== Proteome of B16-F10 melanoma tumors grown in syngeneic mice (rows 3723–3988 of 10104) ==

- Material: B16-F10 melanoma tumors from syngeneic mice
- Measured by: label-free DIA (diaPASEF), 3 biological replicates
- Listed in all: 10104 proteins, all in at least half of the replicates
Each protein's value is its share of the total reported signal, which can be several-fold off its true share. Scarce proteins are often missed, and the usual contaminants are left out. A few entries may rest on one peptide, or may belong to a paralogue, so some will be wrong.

Sec24a (Protein transport protein Sec24A) [Q3U2P1]: 26 ppm; Abr (Active breakpoint cluster region-related protein) [Q5SSL4]: 26 ppm; Sppl2b (Signal peptide peptidase-like 2B) [Q3TD49]: 26 ppm; Znf800 (Zinc finger protein 800) [Q0VEE6]: 26 ppm; Timp3 (Metalloproteinase inhibitor 3) [P39876]: 26 ppm; Icam2 (Intercellular adhesion molecule 2) [P35330]: 26 ppm; Setd3 (Actin-histidine N-methyltransferase) [Q91WC0]: 26 ppm; Ppm1a (Protein phosphatase 1A) [P49443]: 26 ppm; Hspa4l (Heat shock 70 kDa protein 4L) [P48722]: 26 ppm; Senp3 (Sentrin-specific protease 3) [Q9EP97]: 26 ppm; Abcf3 (ATP-binding cassette sub-family F member 3) [Q8K268]: 26 ppm; Cdc7 (Cell division cycle 7-related protein kinase) [Q9Z0H0]: 26 ppm; Stam (Signal transducing adapter molecule 1) [P70297]: 26 ppm; CEFIP (Cardiac-enriched FHL2-interacting protein) [D3Z1D3]: 26 ppm; Pdcd2 (Programmed cell death protein 2) [P46718]: 26 ppm; Uck1 (Uridine-cytidine kinase 1) [P52623]: 26 ppm.
Tbl1x (F-box-like/WD repeat-containing protein TBL1X) [Q9QXE7]: 26 ppm; Nek7 (Serine/threonine-protein kinase Nek7) [Q9ES74]: 26 ppm; Map2k2 (Dual specificity mitogen-activated protein kinase kinase 2) [Q63932]: 26 ppm; Hacl1 (2-hydroxyacyl-CoA lyase 1) [Q9QXE0]: 26 ppm; Ppp2r1b (Serine/threonine-protein phosphatase 2A 65 kDa regulatory subunit A beta isoform) [Q7TNP2]: 26 ppm; Iqgap2 (Ras GTPase-activating-like protein IQGAP2) [Q3UQ44]: 26 ppm; Ccdc22 (Coiled-coil domain-containing protein 22) [Q9JIG7]: 26 ppm; Smarcc2 (SWI/SNF complex subunit SMARCC2) [Q6PDG5]: 26 ppm; Sc5d (Lathosterol oxidase) [O88822]: 26 ppm; Anapc1 (Anaphase-promoting complex subunit 1) [P53995]: 26 ppm; Ddx49 (Probable ATP-dependent RNA helicase DDX49) [Q4FZF3]: 26 ppm; Bicd2 (Protein bicaudal D homolog 2) [Q921C5]: 26 ppm; Il10rb (Interleukin-10 receptor subunit beta) [Q61190]: 26 ppm; Sil1 (Nucleotide exchange factor SIL1) [Q9EPK6]: 26 ppm; Cdkn2aip (CDKN2A-interacting protein) [Q8BI72]: 26 ppm; Nrcam (Neuronal cell adhesion molecule) [Q810U4]: 26 ppm.
Bcl7b (B-cell CLL/lymphoma 7 protein family member B) [Q921K9]: 26 ppm; Plac8 (Placenta-specific gene 8 protein) [Q9JI48]: 26 ppm; Ppip5k2 (Inositol hexakisphosphate and diphosphoinositol-pentakisphosphate kinase 2) [Q6ZQB6]: 26 ppm; Nop53 (Ribosome biogenesis protein NOP53) [Q8BK35]: 26 ppm; Srebf1 (Sterol regulatory element-binding protein 1) [Q9WTN3]: 26 ppm; Usp33 (Ubiquitin carboxyl-terminal hydrolase 33) [Q8R5K2]: 26 ppm; Vps41 (Vacuolar protein sorting-associated protein 41 homolog) [Q5KU39]: 26 ppm; Rabep2 (Rab GTPase-binding effector protein 2) [Q91WG2]: 26 ppm; Sh3glb1 (Endophilin-B1) [Q9JK48]: 26 ppm; Fntb (Protein farnesyltransferase subunit beta) [Q8K2I1]: 26 ppm; Rif1 (Telomere-associated protein RIF1) [Q6PR54]: 26 ppm; Polr1f (DNA-directed RNA polymerase I subunit RPA43) [Q78WZ7]: 26 ppm; Phax (Phosphorylated adapter RNA export protein) [Q9JJT9]: 26 ppm; Herc4 (Probable E3 ubiquitin-protein ligase HERC4) [Q6PAV2]: 26 ppm; Commd3 (COMM domain-containing protein 3) [Q63829]: 26 ppm; H2-Q8 (H-2 class I histocompatibility antigen, Q8 alpha chain) [P14430]: 26 ppm.
C1galt1c1 (C1GALT1-specific chaperone 1) [Q9JMG2]: 26 ppm; Slc35f6 (Solute carrier family 35 member F6) [Q8VE96]: 26 ppm; Zswim8 (Zinc finger SWIM domain-containing protein 8) [Q3UHH1]: 26 ppm; Arfgef1 (Brefeldin A-inhibited guanine nucleotide-exchange protein 1) [G3X9K3]: 26 ppm; Rab3a (Ras-related protein Rab-3A) [P63011]: 26 ppm; Rdh13 (Retinol dehydrogenase 13) [Q8CEE7]: 26 ppm; Rnft1 (E3 ubiquitin-protein ligase RNFT1) [Q9DCN7]: 26 ppm; Nemp1 (Nuclear envelope integral membrane protein 1) [Q6ZQE4]: 26 ppm; Htt (Huntingtin) [P42859]: 26 ppm; Pex3 (Peroxisomal biogenesis factor 3) [Q9QXY9]: 26 ppm; Gatd1 (Glutamine amidotransferase-like class 1 domain-containing protein 1) [Q8BFQ8]: 26 ppm; Fam136a (Protein FAM136A) [Q9CR98]: 26 ppm; Suz12 (Polycomb protein Suz12) [Q80U70]: 26 ppm; Dock1 (Dedicator of cytokinesis protein 1) [Q8BUR4]: 26 ppm; Gak (Cyclin-G-associated kinase) [Q99KY4]: 26 ppm; Fxyd1 (Phospholemman) [Q9Z239]: 26 ppm.
Eif2d (Eukaryotic translation initiation factor 2D) [Q61211]: 26 ppm; Nol8 (Nucleolar protein 8) [Q3UHX0]: 26 ppm; Slc30a1 (Proton-coupled zinc antiporter SLC30A1) [Q60738]: 26 ppm; Dcaf10 (DDB1- and CUL4-associated factor 10) [A2AKB9]: 26 ppm; Tbc1d10a (TBC1 domain family member 10A) [P58802]: 26 ppm; Gsdmc (Gasdermin-C) [Q99NB5]: 26 ppm; Cmpk2 (UMP-CMP kinase 2, mitochondrial) [Q3U5Q7]: 26 ppm; Bckdhb (2-oxoisovalerate dehydrogenase subunit beta, mitochondrial) [Q6P3A8]: 25 ppm; Uprt (Uracil phosphoribosyltransferase homolog) [B1AVZ0]: 25 ppm; Cryz (Quinone oxidoreductase) [P47199]: 25 ppm; Znf592 (Zinc finger protein 592) [Q8BHZ4]: 25 ppm; Tbc1d9b (TBC1 domain family member 9B) [Q5SVR0]: 25 ppm; Tp53bp1 (TP53-binding protein 1) [P70399]: 25 ppm; Egln1 (Egl nine homolog 1) [Q91YE3]: 25 ppm; Mdc1 (Mediator of DNA damage checkpoint protein 1) [Q5PSV9]: 25 ppm; Abhd10 (Palmitoyl-protein thioesterase ABHD10, mitochondrial) [Q6PE15]: 25 ppm.
Nudt7 (Peroxisomal coenzyme A diphosphatase NUDT7) [Q99P30]: 25 ppm; Slc4a2 (Anion exchange protein 2) [P13808]: 25 ppm; Taf9 (Transcription initiation factor TFIID subunit 9) [Q8VI33]: 25 ppm; Crk (Adapter molecule crk) [Q64010]: 25 ppm; Lsm14a (Protein LSM14 homolog A) [Q8K2F8]: 25 ppm; Myl9 (Myosin regulatory light polypeptide 9) [Q9CQ19]: 25 ppm; Ccdc124 (Coiled-coil domain-containing protein 124) [Q9D8X2]: 25 ppm; Vars2 (Valine--tRNA ligase, mitochondrial) [Q3U2A8]: 25 ppm; D17h6s53e (Uncharacterized protein C6orf47 homolog) [Q9Z1R4]: 25 ppm; Pias2 (E3 SUMO-protein ligase PIAS2) [Q8C5D8]: 25 ppm; Mpp2 (MAGUK p55 subfamily member 2) [Q9WV34]: 25 ppm; Tst (Thiosulfate sulfurtransferase) [P52196]: 25 ppm; Atp8a1 (Phospholipid-transporting ATPase IA) [P70704]: 25 ppm; Araf (Serine/threonine-protein kinase A-Raf) [P04627]: 25 ppm; Spag7 (Sperm-associated antigen 7) [Q7TNE3]: 25 ppm; Entpd1 (Ectonucleoside triphosphate diphosphohydrolase 1) [P55772]: 25 ppm.
Q9D7E4 (UPF0449 protein C19orf25 homolog): 25 ppm; Gba2 (Non-lysosomal glucosylceramidase) [Q69ZF3]: 25 ppm; Ube2e1 (Ubiquitin-conjugating enzyme E2 E1) [P52482]: 25 ppm; Dnajc25 (DnaJ homolog subfamily C member 25) [A2ALW5]: 25 ppm; Fuca2 (Plasma alpha-L-fucosidase) [Q99KR8]: 25 ppm; Smad2 (Mothers against decapentaplegic homolog 2) [Q62432]: 25 ppm; Tinf2 (TERF1-interacting nuclear factor 2) [Q9QXG9]: 25 ppm; Wdhd1 (WD repeat and HMG-box DNA-binding protein 1) [P59328]: 25 ppm; Irf2bp1 (Interferon regulatory factor 2-binding protein 1) [Q8R3Y8]: 25 ppm; Sts (Steryl-sulfatase) [P50427]: 25 ppm; Lrrc8d (Volume-regulated anion channel subunit LRRC8D) [Q8BGR2]: 25 ppm; Stk3 (Serine/threonine-protein kinase 3) [Q9JI10]: 25 ppm; Cdk2ap1/Cdk2ap2 (Cyclin-dependent kinase 2-associated protein 1) [O35207]: 25 ppm; Dnajb4 (DnaJ homolog subfamily B member 4) [Q9D832]: 25 ppm; Clic4 (Chloride intracellular channel protein 4) [Q9QYB1]: 25 ppm; Atm (Serine-protein kinase ATM) [Q62388]: 25 ppm.
Ppp1r18 (Phostensin) [Q8BQ30]: 25 ppm; Borcs5 (BLOC-1-related complex subunit 5) [Q9D920]: 25 ppm; Dmd (Dystrophin) [P11531]: 25 ppm; Ube4b (Ubiquitin conjugation factor E4 B) [Q9ES00]: 25 ppm; Akt2 (RAC-beta serine/threonine-protein kinase) [Q60823]: 25 ppm; Cblc (E3 ubiquitin-protein ligase CBL-C) [Q80XL1]: 25 ppm, seen in 2 of 3; Pacs1 (Phosphofurin acidic cluster sorting protein 1) [Q8K212]: 25 ppm; Efemp2 (EGF-containing fibulin-like extracellular matrix protein 2) [Q9WVJ9]: 25 ppm; Tmem147 (BOS complex subunit TMEM147) [Q9CQG6]: 25 ppm; Kras (GTPase KRas) [P32883]: 25 ppm; Dnajc16 (DnaJ homolog subfamily C member 16) [Q80TN4]: 25 ppm; Slc27a1 (Long-chain fatty acid transport protein 1) [Q60714]: 25 ppm; Phpt1 (14 kDa phosphohistidine phosphatase) [Q9DAK9]: 25 ppm; Uba6 (Ubiquitin-like modifier-activating enzyme 6) [Q8C7R4]: 25 ppm; Il4i1 (L-amino-acid oxidase) [O09046]: 25 ppm; Ints8 (Integrator complex subunit 8) [Q80V86]: 25 ppm.
Lmbrd2 (G-protein coupled receptor-associated protein LMBRD2) [Q8C561]: 25 ppm; Enpp5 (Ectonucleotide pyrophosphatase/phosphodiesterase family member 5) [Q9EQG7]: 25 ppm; Letmd1 (LETM1 domain-containing protein 1) [Q924L1]: 25 ppm; Rrp8 (Ribosomal RNA-processing protein 8) [Q9DB85]: 25 ppm; Q8VE95 (UPF0598 protein C8orf82 homolog): 25 ppm; Ndufaf5 (Arginine-hydroxylase NDUFAF5, mitochondrial) [A2APY7]: 25 ppm; Nt5c (5'(3')-deoxyribonucleotidase, cytosolic type) [Q9JM14]: 25 ppm; Ints5 (Integrator complex subunit 5) [Q8CHT3]: 25 ppm; Myo18a (Unconventional myosin-XVIIIa) [Q9JMH9]: 25 ppm; Mrpl42 (Large ribosomal subunit protein mL42) [Q9CPV3]: 25 ppm; Zdhhc15 (Palmitoyltransferase ZDHHC15) [Q8BGJ0]: 25 ppm; Necap1 (Adaptin ear-binding coat-associated protein 1) [Q9CR95]: 25 ppm; Ash2l (Set1/Ash2 histone methyltransferase complex subunit ASH2) [Q91X20]: 25 ppm; Nol9 (Polynucleotide 5'-hydroxyl-kinase NOL9) [Q3TZX8]: 25 ppm; Rprd2 (Regulation of nuclear pre-mRNA domain-containing protein 2) [Q6NXI6]: 25 ppm; Hspb3 (Heat shock protein beta-3) [Q9QZ57]: 25 ppm, seen in 2 of 3.
Kif1c (Kinesin-like protein KIF1C) [O35071]: 25 ppm; Slc1a4 (Neutral amino acid transporter A) [O35874]: 25 ppm; Polg (DNA polymerase subunit gamma-1) [P54099]: 25 ppm; Ccdc93 (Coiled-coil domain-containing protein 93) [Q7TQK5]: 25 ppm; Rfc5 (Replication factor C subunit 5) [Q9D0F6]: 25 ppm; Cwc22 (Pre-mRNA-splicing factor CWC22 homolog) [Q8C5N3]: 25 ppm; Sirpa (Tyrosine-protein phosphatase non-receptor type substrate 1) [P97797]: 25 ppm; Ptpn11 (Tyrosine-protein phosphatase non-receptor type 11) [P35235]: 25 ppm; Ngdn (Neuroguidin) [Q9DB96]: 25 ppm; Flnc (Filamin-C) [Q8VHX6]: 25 ppm; Septin10 (Septin-10) [Q8C650]: 25 ppm; Ppp1r10 (Serine/threonine-protein phosphatase 1 regulatory subunit 10) [Q80W00]: 24 ppm; Aldh1a1 (Aldehyde dehydrogenase 1A1) [P24549]: 24 ppm; Dok1 (Docking protein 1) [P97465]: 24 ppm; Gabarapl1 (Gamma-aminobutyric acid receptor-associated protein-like 1) [Q8R3R8]: 24 ppm; Epha6 (Ephrin type-A receptor 6) [Q62413]: 24 ppm.
Ikbkb (Inhibitor of nuclear factor kappa-B kinase subunit beta) [O88351]: 24 ppm; Pik3c2a (Phosphatidylinositol 4-phosphate 3-kinase C2 domain-containing subunit alpha) [Q61194]: 24 ppm; Vps51 (Vacuolar protein sorting-associated protein 51 homolog) [Q3UVL4]: 24 ppm; Oaf (Out at first protein homolog) [Q8QZR4]: 24 ppm; Med17 (Mediator of RNA polymerase II transcription subunit 17) [Q8VCD5]: 24 ppm; Loxl3 (Lysyl oxidase homolog 3) [Q9Z175]: 24 ppm; Minpp1 (Multiple inositol polyphosphate phosphatase 1) [Q9Z2L6]: 24 ppm; Akt1s1 (Proline-rich AKT1 substrate 1) [Q9D1F4]: 24 ppm; Ppfia2 (Liprin-alpha-2) [Q8BSS9]: 24 ppm; Klc4 (Kinesin light chain 4) [Q9DBS5]: 24 ppm; Rab13 (Ras-related protein Rab-13) [Q9DD03]: 24 ppm; Acbd5 (Acyl-CoA-binding domain-containing protein 5) [Q5XG73]: 24 ppm; Slc37a1 (Glucose-6-phosphate exchanger SLC37A1) [Q8R070]: 24 ppm; Phip (PH-interacting protein) [Q8VDD9]: 24 ppm; Mettl16 (RNA N(6)-adenosine-methyltransferase METTL16) [Q9CQG2]: 24 ppm; Akr1b7 (Aldo-keto reductase family 1 member B7) [P21300]: 24 ppm.
Cnst (Consortin) [Q8CBC4]: 24 ppm; Srgap2 (SLIT-ROBO Rho GTPase-activating protein 2) [Q91Z67]: 24 ppm; Polr1b (DNA-directed RNA polymerase I subunit RPA2) [P70700]: 24 ppm; Atox1 (Copper transport protein ATOX1) [O08997]: 24 ppm; Wipi2 (WD repeat domain phosphoinositide-interacting protein 2) [Q80W47]: 24 ppm; Slc25a46 (Mitochondrial outer membrane protein SLC25A46) [Q9CQS4]: 24 ppm; Cmss1 (Protein CMSS1) [Q9CZT6]: 24 ppm; Armc8 (Armadillo repeat-containing protein 8) [Q9DBR3]: 24 ppm; Eya3 (Protein phosphatase EYA3) [P97480]: 24 ppm; Crkl (Crk-like protein) [P47941]: 24 ppm; Prkab1 (5'-AMP-activated protein kinase subunit beta-1) [Q9R078]: 24 ppm; Gtf2e1 (General transcription factor IIE subunit 1) [Q9D0D5]: 24 ppm; Zzef1 (Zinc finger ZZ-type and EF-hand domain-containing protein 1) [Q5SSH7]: 24 ppm; Nrbp1 (Nuclear receptor-binding protein) [Q99J45]: 24 ppm; Kctd1 (BTB/POZ domain-containing protein KCTD1) [Q5M956]: 24 ppm; Kgd4 (Alpha-ketoglutarate dehydrogenase component 4) [Q9CQX8]: 24 ppm.
Fnta (Protein farnesyltransferase/geranylgeranyltransferase type-1 subunit alpha) [Q61239]: 24 ppm; Slc38a7 (Sodium-coupled neutral amino acid transporter 7) [Q8BWH0]: 24 ppm; Dock6 (Dedicator of cytokinesis protein 6) [Q8VDR9]: 24 ppm; Kif2c (Kinesin-like protein KIF2C) [Q922S8]: 24 ppm; Lkaaear1 (Protein LKAAEAR1) [Q8BIG2]: 24 ppm; Gphn (Gephyrin) [Q8BUV3]: 24 ppm; Ly75 (Lymphocyte antigen 75) [Q60767]: 24 ppm; Mrrf (Ribosome-recycling factor, mitochondrial) [Q9D6S7]: 24 ppm; Psme4 (Proteasome activator complex subunit 4) [Q5SSW2]: 24 ppm; Pcid2 (PCI domain-containing protein 2) [Q8BFV2]: 24 ppm; Mest (Mesoderm-specific transcript protein) [Q07646]: 24 ppm; Fcgr1 (High affinity immunoglobulin gamma Fc receptor I) [P26151]: 24 ppm; Fetub (Fetuin-B) [Q9QXC1]: 24 ppm; Rnf20 (E3 ubiquitin-protein ligase BRE1A) [Q5DTM8]: 24 ppm; Ppp4r1 (Serine/threonine-protein phosphatase 4 regulatory subunit 1) [Q8K2V1]: 24 ppm; Nufip2 (FMR1-interacting protein NUFIP2) [Q5F2E7]: 24 ppm.
Lrrc8c (Volume-regulated anion channel subunit LRRC8C) [Q8R502]: 24 ppm; Peds1 (Plasmanylethanolamine desaturase 1) [Q99LQ7]: 24 ppm; Crls1 (Cardiolipin synthase (CMP-forming)) [Q80ZM8]: 24 ppm; Fanci (Fanconi anemia group I protein homolog) [Q8K368]: 24 ppm; Ctr9 (RNA polymerase-associated protein CTR9 homolog) [Q62018]: 24 ppm; Nadk2 (NAD kinase 2, mitochondrial) [Q8C5H8]: 24 ppm; Tpst1 (Protein-tyrosine sulfotransferase 1) [O70281]: 24 ppm; Gtf3c5 (General transcription factor 3C polypeptide 5) [Q8R2T8]: 24 ppm; Stk11ip (Serine/threonine-protein kinase 11-interacting protein) [Q3TAA7]: 24 ppm; Gfm2 (Ribosome-releasing factor 2, mitochondrial) [Q8R2Q4]: 24 ppm; Mterf3 (Transcription termination factor 3, mitochondrial) [Q8R3J4]: 24 ppm; Tes (Testin) [P47226]: 24 ppm; Cd2ap (CD2-associated protein) [Q9JLQ0]: 24 ppm; Bhlhe41 (Class E basic helix-loop-helix protein 41) [Q99PV5]: 24 ppm; Tubgcp3 (Gamma-tubulin complex component 3) [P58854]: 23 ppm; Casp6 (Caspase-6) [O08738]: 23 ppm.
Dus3l (tRNA-dihydrouridine(47) synthase [NAD(P)(+)]-like) [Q91XI1]: 23 ppm; Gla (Alpha-galactosidase A) [P51569]: 23 ppm; Adprh (ADP-ribosylhydrolase ARH1) [P54923]: 23 ppm; Fam3a (Protein FAM3A) [Q9D8T0]: 23 ppm; Shc1 (SHC-transforming protein 1) [P98083]: 23 ppm; Lypla2 (Acyl-protein thioesterase 2) [Q9WTL7]: 23 ppm; Rbbp6 (E3 ubiquitin-protein ligase RBBP6) [P97868]: 23 ppm; Elac2 (Zinc phosphodiesterase ELAC protein 2) [Q80Y81]: 23 ppm; Acox2 (Peroxisomal acyl-coenzyme A oxidase 2) [Q9QXD1]: 23 ppm; Rbm19 (Probable RNA-binding protein 19) [Q8R3C6]: 23 ppm; Msh2 (DNA mismatch repair protein Msh2) [P43247]: 23 ppm; Atg5 (Autophagy protein 5) [Q99J83]: 23 ppm; Usp40 (Ubiquitin carboxyl-terminal hydrolase 40) [Q8BWR4]: 23 ppm; Fdx1 (Adrenodoxin, mitochondrial) [P46656]: 23 ppm; Baz1a (Bromodomain adjacent to zinc finger domain protein 1A) [O88379]: 23 ppm; Lrrfip2 (Leucine-rich repeat flightless-interacting protein 2) [Q91WK0]: 23 ppm.
Zc3h15 (Zinc finger CCCH domain-containing protein 15) [Q3TIV5]: 23 ppm; Ttc7b (Tetratricopeptide repeat protein 7B) [E9Q6P5]: 23 ppm; Serping1 (Plasma protease C1 inhibitor) [P97290]: 23 ppm; Gtf2f2 (General transcription factor IIF subunit 2) [Q8R0A0]: 23 ppm; Cpq (Carboxypeptidase Q) [Q9WVJ3]: 23 ppm; Iscu (Iron-sulfur cluster assembly enzyme ISCU) [Q9D7P6]: 23 ppm; Acyp1 (Acylphosphatase-1) [P56376]: 23 ppm; Cox11 (Cytochrome c oxidase assembly protein COX11, mitochondrial) [Q6P8I6]: 23 ppm; Meak7 (MTOR-associated protein MEAK7) [Q8K0P3]: 23 ppm; Pop4 (Ribonuclease P protein subunit p29) [Q9CR08]: 23 ppm; Ddx52 (Probable ATP-dependent RNA helicase DDX52) [Q8K301]: 23 ppm; Slc4a7 (Sodium bicarbonate cotransporter 3) [Q8BTY2]: 23 ppm; Isoc1 (Isochorismatase domain-containing protein 1) [Q91V64]: 23 ppm; Psmb8 (Proteasome subunit beta type-8) [P28063]: 23 ppm; Stk39 (STE20/SPS1-related proline-alanine-rich protein kinase) [Q9Z1W9]: 23 ppm; Znf22 (Zinc finger protein 22) [Q9ERU3]: 23 ppm.
Vps35l (VPS35 endosomal protein-sorting factor-like) [Q8BWQ6]: 23 ppm; Dcaf1 (DDB1- and CUL4-associated factor 1) [Q80TR8]: 23 ppm; Chpt1 (Cholinephosphotransferase 1) [Q8C025]: 23 ppm; R3hdm2 (R3H domain-containing protein 2) [Q80TM6]: 23 ppm; Tubgcp2 (Gamma-tubulin complex component 2) [Q921G8]: 23 ppm; Hltf (Helicase-like transcription factor) [Q6PCN7]: 23 ppm; Pcbp4 (Poly(rC)-binding protein 4) [P57724]: 23 ppm; Angptl2 (Angiopoietin-related protein 2) [Q9R045]: 23 ppm; Arid1a (AT-rich interactive domain-containing protein 1A) [A2BH40]: 23 ppm; Cfb (Complement factor B) [P04186]: 23 ppm.